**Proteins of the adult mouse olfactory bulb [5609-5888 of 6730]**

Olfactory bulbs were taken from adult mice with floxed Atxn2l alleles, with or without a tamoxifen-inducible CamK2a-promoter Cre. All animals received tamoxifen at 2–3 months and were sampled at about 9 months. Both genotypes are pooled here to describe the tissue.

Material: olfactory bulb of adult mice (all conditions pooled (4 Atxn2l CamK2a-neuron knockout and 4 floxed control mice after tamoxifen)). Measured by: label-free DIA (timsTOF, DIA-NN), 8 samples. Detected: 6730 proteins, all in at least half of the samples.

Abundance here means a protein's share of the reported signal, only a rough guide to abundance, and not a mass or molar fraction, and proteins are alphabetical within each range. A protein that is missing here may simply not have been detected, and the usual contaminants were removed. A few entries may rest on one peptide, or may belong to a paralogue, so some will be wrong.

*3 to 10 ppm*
  AARSD1
  ABCA9
  ABCD1
  ACTR6
  ACTR8
  ADAM17
  ANAPC5
  ANKRD52
  ANO2
  APBB3
  APC2
  ARAP1
  ARG2
  ARHGAP25
  ARHGEF10
  ARHGEF10L
  ARHGEF18
  ARNT2
  ATG13
  ATG4C
  ATG9A
  ATP11B
  ATP23
  ATXN1
  BOK
  BRINP3
  C8orf34
  CABP1
  CASTOR2
  CC2D2A
  CDADC1
  CDH12
  CDH19
  CDHR1
  CDK5RAP3
  CEMIP2
  CEP290
  CETN2
  CHCHD1
  CHEK1
  CPQ
  CRACD
  CRTC3
  DAD1
  DENND6A
  DENND6B
  DHCR24
  DHRS13
  DHX16
  DHX8
  DLC1
  DLG5
  DLX1
  DOP1B
  DPCD
  DPH1
  DTYMK
  ECD
  ECE1
  EED
  EEIG1
  EML3
  EMSY
  ENTPD5
  EPB41L5
  ERO1B
  EXOSC10
  FABP4
  FAH
  FBN1
  FBXO4
  FCHSD1
  FDFT1
  FEZ2
  FGD1
  FGD2
  FGGY
  FHIP2B
  FILIP1L
  FIZ1
  FKBP9
  FOCAD
  FRMPD3
  FRS2
  FUT8
  GAB1
  GABRD
  GALNT1
  GALT
  GATAD2A
  GLA
  GLCE
  GLE1
  GLRX2
  GLYATL3
  GMEB2
  GNL3L
  GPC6
  GPR107
  GPR26
  GRID2IP
  GRN
  HEATR6
  HERPUD2
  HHATL
  IFT122
  ING3
  INPP5K
  IRAK1
  ISG20L2
  ITGA3
  JCAD
  KCNC3
  KCNJ2
  KIF16B
  KIFC3
  KIT
  KRT8
  LENG8
  LMO4
  LONP2
  LPCAT1
  LRATD1
  LRRC8B
  LRRTM2
  LYRM2
  MACO1
  MAP2K3
  MAP3K20
  MAPK11
  MED12
  MED31
  MEGF9
  METTL13
  MID1
  MIEN1
  MINDY1
  MINPP1
  MNAT1
  MOCS1
  MORN4
  MRPL46
  MTF1
  MYL12B
  NAV2
  NBR1
  NEK1
  NFATC1
  NFKB2
  NFX1
  NGLY1
  NMNAT1
  NMNAT2
  NOA1
  NR3C1
  NRBF2
  NSD3
  OPA3
  OTUB2
  PABPC5
  PAK4
  PARD6B
  PARL
  PAXIP1
  PCBP4
  PCDHB1
  PCID2
  PCMTD2
  PDE9A
  PDLIM4
  PFKFB3
  PHAF1
  PIAS1
  PIAS4
  PID1
  PIK3C2A
  PKD2
  PKP2
  PLA2G4A
  PLEKHB1
  PNISR
  PNPLA2
  PNPLA6
  PON2
  POP1
  PPIL2
  PPP1R11
  PPP1R3F
  PPP2R1B
  PPP4R1
  PPP4R3A
  PRAF2
  PRPF39
  PTP4A2
  R3HCC1
  RBFOX3
  RBM12B
  RBM28
  RC3H1
  RC3H2
  RCOR1
  RFC2
  RFC4
  RFTN1
  RHOBTB2
  RHOJ
  RIOK3
  RIT1
  RNF31
  RPGR
  RPL7L1
  RSBN1
  RWDD2A
  RYBP
  SAMD4B
  SDF4
  SEC24D
  SELENOK
  SHMT1
  SHPK
  SIK2
  SLC12A7
  SLC2A13
  SLC30A1
  SLC35B1
  SLC5A3
  SLITRK2
  SMARCC1
  SMC5
  SMC6
  SNN
  SNX11
  SNX33
  SOAT1
  SORBS3
  SPRED3
  SPTLC2
  SSH2
  STEEP1
  SUFU
  SYNGR3
  SYNJ2
  SYTL2
  TAF4
  TAF8
  TAMALIN
  TBC1D23
  TBL1Y
  TDP1
  THAP11
  TIMP3
  TMCO3
  TMEM132A Transmembrane protein 132A from Pseudonaja textilis
  Tmem200c T200C protein from Brachypodius melanocephalos
  TMTC1
  TRABD
  TRHDE
  TRIM56
  TSEN34
  TSR1
  TTC4
  TTLL1
  TULP4
  TUT4
  UBE2A
  UBE2Q2
  USP16
  USP21
  USP33
  USP34
  UTP15
  UTP4
  VSTM2A
  WDR83
  WNK3
  ZC3H12B
  ZFPL1
  ZKSCAN1
  ZNF579
  ZNF768